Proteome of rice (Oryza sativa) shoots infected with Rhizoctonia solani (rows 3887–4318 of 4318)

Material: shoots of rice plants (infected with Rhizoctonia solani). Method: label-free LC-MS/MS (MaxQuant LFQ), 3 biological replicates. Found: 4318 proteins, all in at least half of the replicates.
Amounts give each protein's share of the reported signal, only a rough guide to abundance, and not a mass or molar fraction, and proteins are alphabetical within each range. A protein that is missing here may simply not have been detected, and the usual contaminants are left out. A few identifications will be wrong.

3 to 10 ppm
- 2ODD33 (Homoarginine-6-hydroxylase 2-ODD-233)
- 4CL4 (4-coumarate--CoA ligase 4)
- ABCG31 (ABC transporter G family member 31)
- ABNORMAL SHOOT IN YOUTH LIKE (Molybdate-anion transporter)
- AHP1 (Histidine-containing phosphotransfer protein 1)
- ASA1 (Anthranilate synthase alpha subunit 1, chloroplastic)
- BRI1 (Brassinosteroid LRR receptor kinase BRI1)
- BURP16 (BURP domain-containing protein 16)
- CPK4 (Calcium-dependent protein kinase 4)
- EGY1 (Probable zinc metalloprotease EGY1, chloroplastic)
- EXPB11 (Expansin-B11)
- G1L6 (Protein G1-like6)
- GCD1 (Protein GAMETE CELL DEFECTIVE 1, mitochondrial)
- GH3.5 (Jasmonoyl--L-amino acid synthetase GH3.5)
- GLP2/GER6/Os08g0189700 (Germin-like protein 8-10)
- GNA1/Os02g0717700 (Glucosamine 6-phosphate N-acetyltransferase 1)
- HAK7 (Potassium transporter 7)
- HSP26.2 (26.2 kDa heat shock protein, mitochondrial)
- ISPF (2-C-methyl-D-erythritol 2,4-cyclodiphosphate synthase, chloroplastic)
- KIN5A (Kinesin-like protein KIN-5A)
- LOC_Os03g01222 (Formyl transferase family protein, expressed)
- LOC_Os03g10880 (Os03g0206700 protein)
- LOC_Os03g10940 (Casein kinase II subunit alpha)
- LOC_Os03g18410 (DNA-directed RNA polymerases I and III subunit RPAC1)
- LOC_Os03g19452 (Expressed protein)
- LOC_Os03g30000 (Hexosyltransferase)
- LOC_Os03g30460 (Os03g0417900 protein)
- LOC_Os03g37580 (Modifier of rudimentary protein, expressed)
- LOC_Os03g47010 (Endo-1,4-beta-xylanase, putative, expressed)
- LOC_Os03g58060 (5'-3' exoribonuclease)
- LOC_Os10g26680 (pectinesterase)
- LOC_Os10g35560 (Expressed protein)
- LOC_Os10g38060 (phospholipase D)
- LOC_Os10g38780 (Glutathione S-transferase)
- LOC_Os10g42420 (GTPase activating protein, putative, expressed)
- LOC_Os11g07500 (DEAD/DEAH box helicase family protein, expressed)
- LOC_Os11g25170 (Os11g0438700 protein)
- LOC_Os11g26190 (Expressed protein)
- LOC_Os11g33270 (Xyloglucan endotransglucosylase/hydrolase)
- LOC_Os11g37730 (Glutathione S-transferase, N-terminal domain containing protein, expressed)
- LOC_Os12g06260 (Harpin-induced protein 1 containing protein, expressed)
- LOC_Os12g07500 (Expressed protein)
- LOC_Os12g39420 (Os12g0583900 protein)
- LOC_Os12g44020 (Purple acid phosphatase)
- MOCS2 (Molybdopterin synthase catalytic subunit)
- MTP4 (Metal tolerance protein 4)
- NAC20/NAC26 (NAC domain-containing protein 20)
- nad5 (NADH-ubiquinone oxidoreductase chain 5)
- ndhI (NAD(P)H-quinone oxidoreductase subunit I, chloroplastic)
- NH5.1/NH5.2 (BTB/POZ domain and ankyrin repeat-containing protein NH5.1)
- Os01g0153400 (Os01g0153400 protein)
- Os01g0155400 (Os01g0155400 protein)
- Os01g0187400 (Os01g0187400 protein)
- Os01g0205900 (Peroxidase)
- Os01g0208600 (SCAR-like protein 2)
- Os01g0216000 (Os01g0216000 protein)
- Os01g0232800 (Glycosyltransferase family 92 protein)
- Os01g0263600 (Os01g0263600 protein)
- Os01g0299400 (Os01g0299400 protein)
- Os01g0560200 (Os01g0560200 protein)
- Os01g0588800 (Protein arginine methyltransferase NDUFAF7)
- Os01g0642900 (Os01g0642900 protein)
- Os01g0700000 (Os01g0700000 protein)
- Os01g0801000 (DNA-(apurinic or apyrimidinic site) endonuclease)
- Os01g0831200 (EIP1)
- Os01g0860500 (chitinase)
- Os01g0891400 (Ribosomal RNA-processing protein 40)
- Os01g0904200 (Os01g0904200 protein)
- Os01g0910900 (Os01g0910900 protein)
- Os01g0963300 (Os01g0963300 protein)
- Os01g0964000 (Os01g0964000 protein)
- Os02g0137000 (Os02g0137000 protein)
- Os02g0146900 (Os02g0146900 protein)
- Os02g0152800 (DNA-directed RNA polymerase subunit)
- Os02g0202300 (Os02g0202300 protein)
- Os02g0203300 (Glycosyltransferase)
- Os02g0235900 (Os02g0235900 protein)
- Os02g0267000 (signal peptidase I)
- Os02g0290400 (Os02g0290400 protein)
- Os02g0301500 (RNA helicase)
- Os02g0450000 (Os02g0450000 protein)
- Os02g0504100 (Os02g0504100 protein)
- Os02g0524600 (Os02g0524600 protein)
- Os02g0533000 (Os02g0533000 protein)
- Os02g0606300 (Os02g0606300 protein)
- Os02g0613600 (Os02g0613600 protein)
- Os02g0617300 (Os02g0617300 protein)
- Os02g0661000 (Os02g0661000 protein)
- Os02g0697600 (Os02g0697600 protein)
- Os02g0712700 (Os02g0712700 protein)
- Os02g0717100 (Os02g0717100 protein)
- Os02g0722500 (Os02g0722500 protein)
- Os02g0726000 (Os02g0726000 protein)
- Os02g0795300 (Os02g0795300 protein)
- Os02g0832400 (1,3-beta-glucan synthase)
- Os03g0129200 (Os03g0129200 protein)
- Os03g0143800 (Os03g0143800 protein)
- Os03g0165400 (Beta-galactosidase 5)
- Os03g0229600 (Os03g0229600 protein)
- Os03g0565500 (Elongation factor G, mitochondrial)
- Os03g0626200 (Os03g0626200 protein)
- Os03g0722100 (Os03g0722100 protein)
- Os03g0762300 (Os03g0762300 protein)
- Os04g0224900 (glycerol-3-phosphate dehydrogenase)
- Os04g0244800 (Os04g0244800 protein)
- Os04g0261400 (Os04g0261400 protein)
- Os04g0320200 (Os04g0320200 protein)
- Os04g0372700 (Os04g0372700 protein)
- Os04g0430000 (non-specific serine/threonine protein kinase)
- Os04g0452400 (Os04g0452400 protein)
- Os04g0466600 (Os04g0466600 protein)
- Os04g0492100 (RBR-type E3 ubiquitin transferase)
- Os04g0520000 (Os04g0520000 protein)
- Os04g0528100 (Os04g0528100 protein)
- Os04g0545200 (Os04g0545200 protein)
- Os04g0553500 (Pectinesterase)
- Os04g0599900 (Os04g0599900 protein)
- Os04g0608400 (Os04g0608400 protein)
- Os04g0636100 (Hexosyltransferase)
- Os04g0689500 (Os04g0689500 protein)
- Os05g0101400 (Large ribosomal subunit protein bL28c)
- Os05g0141700 (Os05g0141700 protein)
- Os05g0168400 (Os05g0168400 protein)
- Os05g0180300 (Cell wall hydroxyproline-rich glycoprotein)
- Os05g0406000 (Os05g0406000 protein)
- Os05g0419000 (Os05g0419000 protein)
- Os05g0585900 (Os05g0585900 protein)
- Os06g0102300 (glutathione gamma-glutamylcysteinyltransferase)
- Os06g0109600 (UMP-CMP kinase 1)
- Os06g0128500 (Large ribosomal subunit protein uL29m)
- Os06g0151900 (Os06g0151900 protein)
- Os06g0168000 (Os06g0168000 protein)
- Os06g0170500/Os07g0281000 (Zinc finger CCCH domain-containing protein 40)
- Os06g0214900 (demethylphylloquinone reductase)
- Os06g0601000 (Os06g0601000 protein)
- Os06g0638900 (Os06g0638900 protein)
- Os06g0671800 (Os06g0671800 protein)
- Os06g0676600 (Os06g0676600 protein)
- Os07g0142000 (Reticulon-like protein)
- Os07g0167100 (Glutamine-dependent NAD(+) synthetase)
- Os07g0191700 (Os07g0191700 protein)
- Os07g0245200 (Os07g0245200 protein)
- Os07g0405100 (Os07g0405100 protein)
- Os07g0415200 (Large ribosomal subunit protein uL23m)
- Os07g0421866 (Os07g0421866 protein)
- Os07g0498800 (Os07g0498800 protein)
- Os07g0503300 (Glycosyltransferase)
- Os07g0510200 (glucan endo-1,3-beta-D-glucosidase)
- Os07g0573300 (Os07g0573300 protein)
- Os07g0607800 (Acidic leucine-rich nuclear phosphoprotein 32-related protein 1)
- Os07g0613300 (Exportin-T)
- Os07g0616200 (beta-ketoacyl-[acyl-carrier-protein] synthase I)
- Os07g0645100 (Os07g0645100 protein)
- Os07g0645200 (Os07g0645200 protein)
- Os07g0656800 (Os07g0656800 protein)
- Os07g0690400 (protein-serine/threonine phosphatase)
- Os07g0694600 (Arogenate dehydratase)
- Os08g0143400 (Lysine-specific histone demethylase 1 homolog 2)
- Os08g0155400 (Os08g0155400 protein)
- Os08g0159900/Os08g0154200 (DEAD-box ATP-dependent RNA helicase 42)
- Os08g0223766 (Os08g0223766 protein)
- Os08g0267300 (Os08g0267300 protein)
- Os08g0425800 (Os08g0425800 protein)
- Os08g0472600 (Fucosyltransferase)
- Os08g0480100 (Os08g0480100 protein)
- Os08g0480500 (Os08g0480500 protein)
- Os08g0517300 (Os08g0517300 protein)
- Os08g0522400 (L-ascorbate peroxidase)
- Os08g0542900 (Os08g0542900 protein)
- Os09g0115600 (Os09g0115600 protein)
- Os09g0266000 (Os09g0266000 protein)
- Os09g0297000 (Ferrochelatase-1, chloroplastic)
- Os09g0469950 (Os09g0469950 protein)
- Os09g0508300 (S-acyltransferase)
- Os09g0516600 (hydroxyacylglutathione hydrolase)
- Os09g0544900 (Os09g0544900 protein)
- Os11g0120600 (Bis(5'-adenosyl)-triphosphatase)
- Os11g0180200 (Os11g0180200 protein)
- Os11g0479232 (Os11g0479232 protein)
- Os11g0507200 (Os11g0507200 protein)
- Os11g0516000/Os01g0928800 (Long chain base biosynthesis protein 2a)
- Os11g0572700 (prolycopene isomerase)
- Os12g0170700 (Os12g0170700 protein)
- Os12g0242900 (DNA polymerase alpha subunit B)
- Os12g0283800 (Os12g0283800 protein)
- Os12g0446900 (Putative bifunctional dihydrofolate reductase-thymidylate synthase)
- Os12g0595800 (Os12g0595800 protein)
- Os12g0628600 (Thaumatin-like protein)
- OsHAP3D (HAP3 subunit of HAP complex)
- OSKbeta1 (Beta subunit 1 of SnRK1)
- P0034C09.1-2 (non-specific serine/threonine protein kinase)
- PDF1B (Peptide deformylase 1B, chloroplastic)
- PPT2 (Phosphoenolpyruvate/phosphate translocator 2, chloroplastic)
- prx132 (Peroxidase)
- prx55 (Peroxidase)
- QSOX1 (Sulfhydryl oxidase 1)
- RLCK185 (Receptor-like cytoplasmic kinase 185)
- ROC8 (Homeobox-leucine zipper protein ROC8)
- RPS26 (Small ribosomal subunit protein eS26)
- SPS1 (Probable sucrose-phosphate synthase 1)
- UEL-2/UEL-1/UEL-3 (Probable UDP-arabinose 4-epimerase 2)
- XDH (Xanthine dehydrogenase)
- ZEP (Zeaxanthin epoxidase, chloroplastic)

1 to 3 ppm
- 134P10.10 (Os06g0133600 protein)
- ARP3 (Actin-related protein 3)
- BAK1 (LRR receptor kinase BAK1)
- CESA4 (Cellulose synthase A catalytic subunit 4 [UDP-forming])
- CM-LOX2 (Probable lipoxygenase 8, chloroplastic)
- KIN7D (Kinesin-like protein KIN-7D, chloroplastic)
- KINUB (Kinesin-like protein KIN-UB)
- LOC_Os03g03180 (Os03g0123600 protein)
- LOC_Os03g05920 (FAD binding domain containing protein, expressed)
- LOC_Os03g11560 (Digalactosyldiacylglycerol synthase 2, chloroplastic)
- LOC_Os03g16120 (Expressed protein)
- LOC_Os03g19580 (Expressed protein)
- LOC_Os03g21230 (non-specific serine/threonine protein kinase)
- LOC_Os03g23909 (Os03g0355200 protein)
- LOC_Os03g37640 (Protein DETOXIFICATION)
- LOC_Os03g38020 (Mps one binder kinase activator-like 1A, putative, expressed)
- LOC_Os03g43420 (Os03g0633900 protein)
- LOC_Os03g46740 (ABC transporter family protein, expressed)
- LOC_Os03g48710 (Expressed protein)
- LOC_Os03g49960 (Expressed protein)
- LOC_Os03g50390 (non-specific serine/threonine protein kinase)
- LOC_Os03g55730 (BOS complex subunit TMEM147)
- LOC_Os03g57130 (Cell differentiation protein rcd1, putative, expressed)
- LOC_Os03g57280 (tRNA (guanine(26)-N(2))-dimethyltransferase)
- LOC_Os03g57880 (glucan endo-1,3-beta-D-glucosidase)
- LOC_Os03g58740 (Expressed protein)
- LOC_Os03g61050 (Defective in exine formation protein, putative, expressed)
- LOC_Os03g61680 (Huntingtin interacting protein K, putative, expressed)
- LOC_Os10g01540 (Notchless, putative, expressed)
- LOC_Os10g04620 (Hydrolase, alpha/beta fold family protein, putative, expressed)
- LOC_Os10g07270 (Ubiquitin carboxyl-terminal hydrolase)
- LOC_Os10g26640 (Complex 1 family protein, putative, expressed)
- LOC_Os10g33290 (Os10g0471400 protein)
- LOC_Os10g34910 (Os10g0490800 protein)
- LOC_Os10g35490 (Epoxide hydrolase, putative, expressed)
- LOC_Os10g36310 (F-box protein interaction domain containing protein)
- LOC_Os10g36400 (Expressed protein)
- LOC_Os11g05870 (Harpin-induced protein 1 containing protein, expressed)
- LOC_Os11g13810 (Non-lysosomal glucosylceramidase)
- LOC_Os11g18880 (Os11g0293900 protein)
- LOC_Os11g25860 (Os11g0445300 protein)
- LOC_Os11g27400 (Glycosyl hydrolases family 18 protein, expressed)
- LOC_Os11g31980 (Carboxypeptidase)
- LOC_Os12g06670 (non-specific serine/threonine protein kinase)
- LOC_Os12g37640 (Metallopeptidase family M24 containing protein, expressed)
- LYP4 (LysM domain-containing GPI-anchored protein LYP4)
- MURE (UDP-N-acetylmuramoyl-L-alanyl-D-glutamate--2,6-diaminopimelate ligase MurE homolog, chloroplastic)
- ndhA (NAD(P)H-quinone oxidoreductase subunit 1, chloroplastic)
- Os01g0148700 (Os01g0148700 protein)
- Os01g0151700 (Os01g0151700 protein)
- Os01g0215000 (Os01g0215000 protein)
- Os01g0239100 (Heat shock protein)
- Os01g0242600 (Os01g0242600 protein)
- Os01g0335700 (Os01g0335700 protein)
- Os01g0369700 (glutathione transferase)
- Os01g0513100 (Probable protein phosphatase 2C 3)
- Os01g0610400 (Os01g0610400 protein)
- Os01g0656600 (Os01g0656600 protein)
- Os01g0658500 (ESCRT-II complex subunit VPS25)
- Os01g0688200 (Os01g0688200 protein)
- Os01g0694900 (Os01g0694900 protein)
- Os01g0715400 (Os01g0715400 protein)
- Os01g0741200 (Os01g0741200 protein)
- Os01g0748600 (Os01g0748600 protein)
- Os01g0758400 (Phosphatidate cytidylyltransferase)
- Os01g0772200 (Os01g0772200 protein)
- Os01g0781000 (Vacuolar protein sorting-associated protein 28 homolog)
- Os01g0793500 (Os01g0793500 protein)
- Os01g0828100 (Os01g0828100 protein)
- Os01g0926700/Os04g0398600 (Probable glucuronosyltransferase Os01g0926700)
- Os01g0929200 (non-specific serine/threonine protein kinase)
- Os01g0960500 (Os01g0960500 protein)
- Os02g0139600 (aspartate--tRNA ligase)
- Os02g0162200 (Os02g0162200 protein)
- Os02g0167000 (Os02g0167000 protein)
- Os02g0228300 (non-specific serine/threonine protein kinase)
- Os02g0243300 (Glycosyltransferase)
- Os02g0511600 (Os02g0511600 protein)
- Os02g0558100 (Chloride channel protein)
- Os02g0733300 (Endoglucanase 6)
- Os02g0745600 (Os02g0745600 protein)
- Os02g0748100 (Os02g0748100 protein)
- Os02g0752000 (Os02g0752000 protein)
- Os02g0755000 (Methyltransferase)
- Os02g0786000 (Os02g0786000 protein)
- Os03g0102000 (Os03g0102000 protein)
- Os03g0143851 (Os03g0143851 protein)
- Os03g0199100 (UPF0496 protein 1)
- Os03g0213400 (Os03g0213400 protein)
- Os03g0379700 (Os03g0379700 protein)
- Os03g0661600 (Os03g0661600 protein)
- Os03g0663500 (Os03g0663500 protein)
- Os03g0666100 (Os03g0666100 protein)
- Os03g0668900 (Acidic leucine-rich nuclear phosphoprotein 32-related protein 2)
- Os03g0724300 (Os03g0724300 protein)
- Os03g0765800 (Os03g0765800 protein)
- Os03g0777600 (Os03g0777600 protein)
- Os03g0786800 (Os03g0786800 protein)
- Os03g0853800 (Os03g0853800 protein)
- Os04g0164900 (Os04g0164900 protein)
- Os04g0282400/Os02g0460200 (Flowering-promoting factor 1-like protein 4)
- Os04g0379700 (Os04g0379700 protein)
- Os04g0405300 (Os04g0405300 protein)
- Os04g0416000 (Os04g0416000 protein)
- Os04g0438500 (Os04g0438500 protein)
- Os04g0446200 (Os04g0446200 protein)
- Os04g0453400 (Os04g0453400 protein)
- Os04g0492400 (Os04g0492400 protein)
- Os04g0517300 (Os04g0517300 protein)
- Os04g0518000 (Adenosine kinase)
- Os04g0532100 (Os04g0532100 protein)
- Os04g0532400 (Os04g0532400 protein)
- Os04g0555400 (Os04g0555400 protein)
- Os04g0563801 (Os04g0563801 protein)
- Os04g0589600 (Alpha-1,3/1,6-mannosyltransferase ALG2)
- Os04g0603000 (glucose-6-phosphate 1-epimerase)
- Os04g0612500 (Os04g0612500 protein)
- Os04g0616000 (Os04g0616000 protein)
- Os04g0619500 (Os04g0619500 protein)
- Os04g0653100 (Os04g0653100 protein)
- Os04g0692800 (Os04g0692800 protein)
- Os05g0122600 (Os05g0122600 protein)
- Os05g0125200 (non-specific serine/threonine protein kinase)
- Os05g0162000 (Peroxidase)
- Os05g0168500 (Transmembrane 9 superfamily member)
- Os05g0179950 (Glycosyltransferase)
- Os05g0180400 (Os05g0180400 protein)
- Os05g0292200 (Os05g0292200 protein)
- Os05g0323800 (Os05g0323800 protein)
- Os05g0390100 (Os05g0390100 protein)
- Os05g0392050 (Os05g0392050 protein)
- Os05g0397650 (RING-type E3 ubiquitin transferase)
- Os05g0400400 (Complex III subunit 9)
- Os05g0500101 (Os05g0500101 protein)
- Os05g0524300 (Os05g0524300 protein)
- Os05g0526200 (Os05g0526200 protein)
- Os05g0526800 (Glycosyltransferase)
- Os05g0545600 (Os05g0545600 protein)
- Os05g0546500 (Os05g0546500 protein)
- Os05g0555600 (Glutamate synthase 2 [NADH], chloroplastic)
- Os05g0575300 (Os05g0575300 protein)
- Os06g0106000 (Putative septum site-determining protein MinD)
- Os06g0116300 (Os06g0116300 protein)
- Os06g0129700 (Os06g0129700 protein)
- Os06g0155300 (Os06g0155300 protein)
- Os06g0237300 (Os06g0237300 protein)
- Os06g0284800 (Os06g0284800 protein)
- Os06g0339800 (Large ribosomal subunit protein uL30m)
- Os06g0494100 (Receptor-like serine/threonine-protein kinase)
- Os06g0571100 (histone deacetylase)
- Os06g0601100 (Os06g0601100 protein)
- Os06g0607000 (glucan endo-1,3-beta-D-glucosidase)
- Os06g0632700 (Os06g0632700 protein)
- Os06g0651600 (Probable protein phosphatase 2C 58)
- Os06g0704400 (Os06g0704400 protein)
- Os07g0227800 (Os07g0227800 protein)
- Os07g0249200 (Os07g0249200 protein)
- Os07g0456700 (Os07g0456700 protein)
- Os07g0507300 (non-specific serine/threonine protein kinase)
- Os07g0561101 (Os07g0561101 protein)
- Os07g0570500 (Os07g0570500 protein)
- Os07g0575900 (Os07g0575900 protein)
- Os07g0619800 (Os07g0619800 protein)
- Os07g0661100 (UDP-N-acetylglucosamine--dolichyl-phosphate N-acetylglucosaminephosphotransferase)
- Os07g0661700 (Os07g0661700 protein)
- Os08g0203400 (non-specific serine/threonine protein kinase)
- Os08g0205200 (Os08g0205200 protein)
- Os08g0277900 (Os08g0277900 protein)
- Os08g0343300 (Os08g0343300 protein)
- Os08g0439150 (Defective in cullin neddylation protein)
- Os08g0439900 (Os08g0439900 protein)
- Os08g0486200 (Os08g0486200 protein)
- Os08g0490600 (Os08g0490600 protein)
- Os08g0503200 (glycerophosphodiester phosphodiesterase)
- Os08g0532400 (Os08g0532400 protein)
- Os08g0557800 (Fatty acyl-CoA reductase)
- Os08g0558600 (Os08g0558600 protein)
- Os08g0559000 (Os08g0559000 protein)
- Os09g0252000 (Os09g0252000 protein)
- Os09g0266400 (GPI inositol-deacylase)
- Os09g0266600 (Os09g0266600 protein)
- Os09g0308900 (Os09g0308900 protein)
- Os09g0355400 (non-specific serine/threonine protein kinase)
- Os09g0407700 (Os09g0407700 protein)
- Os09g0425900 (Os09g0425900 protein)
- Os09g0462100 (Os09g0462100 protein)
- Os09g0491676 (Os09g0491676 protein)
- Os09g0491772 (Os09g0491772 protein)
- Os09g0509300 (Os09g0509300 protein)
- Os09g0515100 (Os09g0515100 protein)
- Os09g0544700 (Os09g0544700 protein)
- Os10g0422000 (Os10g0422000 protein)
- Os10g0422075 (Os10g0422075 protein)
- Os10g0457500 (Inosine triphosphate pyrophosphatase)
- Os11g0118300 (Os11g0118300 protein)
- Os11g0137300 (Os11g0137300 protein)
- Os11g0169200 (Putative auxin transporter-like protein 4)
- Os11g0311300 (Ribosomal RNA-processing protein 43)
- Os11g0587500 (Os11g0587500 protein)
- Os11g0670700 (Vacuolar protein sorting-associated protein)
- Os12g0177900 (Os12g0177900 protein)
- Os12g0178000 (Os12g0178000 protein)
- Os12g0225200 (Os12g0225200 protein)
- Os12g0641100 (Os12g0641100 protein)
- OsSERK1 (non-specific serine/threonine protein kinase)
- PIP2-7 (Probable aquaporin PIP2-7)
- RAB5A (Ras-related protein Rab5A)
- RGP2 (Ras-related protein RGP2)
- rpoC2 (DNA-directed RNA polymerase subunit beta'')
- SERR (Serine racemase)
- SGS3 (Protein SUPPRESSOR OF GENE SILENCING 3 homolog)
- SLM1 (hydroperoxide dehydratase)
- SPL15 (Squamosa promoter-binding-like protein 15)
- XOAT6/XOAT2/XOAT5 (Xylan O-acetyltransferase 6)

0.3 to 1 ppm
- LOC_Os12g07590 (protein-tyrosine-phosphatase)
- Os01g0223900 (Receptor-like serine/threonine-protein kinase)
- Os01g0827700 (Os01g0827700 protein)
- Os04g0370900 (Os04g0370900 protein)
- Os04g0415200 (HVA22-like protein)
- Os04g0419700 (Receptor-like serine/threonine-protein kinase)
- Os04g0626900 (Os04g0626900 protein)
- Os07g0222200 (Os07g0222200 protein)
- Os07g0501600 (Os07g0501600 protein)
- Os08g0545000 (Os08g0545000 protein)
- Os11g0249900 (non-specific serine/threonine protein kinase)
- YSL14 (Probable metal-nicotianamine transporter YSL14)

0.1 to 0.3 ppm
- Os05g0112800 (Os05g0112800 protein)
- Os05g0430300 (Os05g0430300 protein)
- Os07g0538200 (Os07g0538200 protein)